putative zinc finger (C-x8-C-x5-C-x3-H)-2 (TGGT1_236840) in Toxoplasma gondii

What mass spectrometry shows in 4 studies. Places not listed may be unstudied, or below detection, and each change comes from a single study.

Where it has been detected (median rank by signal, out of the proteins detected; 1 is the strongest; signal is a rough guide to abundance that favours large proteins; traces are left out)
* tachyzoites: rank 1300 of 4400 (3 studies, 1300 to 1500)
* cultured cells: rank 1100 of 2600 (1 study)

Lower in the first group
* iron depletion (deferoxamine) vs control — Toxoplasma gondii GT1 tachyzoites purified from infected human foreskin fibroblast cultures — 1.7-fold (n=3)